Title: Metabolites matched by spectral library in Bacillus subtilis extracellular-matrix mutant colonies on LB agar

This B. subtilis NCIB3610 derivative lacks its extracellular matrix because three genes are deleted: the eps operon for exopolysaccharide, tasA for the amyloid-like fibre protein and bslA for the hydrophobic surface-layer protein. Without matrix the colony is flatter and more fluid. Colonies were grown alone on LB agar between 24 and 96 hours, and compounds were named by matching fragmentation spectra to public libraries.

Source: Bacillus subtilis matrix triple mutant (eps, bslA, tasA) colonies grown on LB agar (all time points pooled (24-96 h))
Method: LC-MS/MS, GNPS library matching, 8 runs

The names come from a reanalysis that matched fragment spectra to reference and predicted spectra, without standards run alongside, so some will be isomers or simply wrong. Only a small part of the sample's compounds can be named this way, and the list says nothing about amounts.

molecule	runs seen in
C10:0 N-Acyl arginine	7/8
Arginine hexanoyl conjugate	4/8
C10:0 N-Acyl tyrosine	4/8
N-Formylkynurenine	3/8
Kynurenine	2/8
Lumichrome	2/8

The C10-acyl arginine and C10-acyl tyrosine matches, an arginine hexanoyl conjugate and the tryptophan catabolites kynurenine and N-formylkynurenine are among the library matches here. Surfactin was not detected among the matches.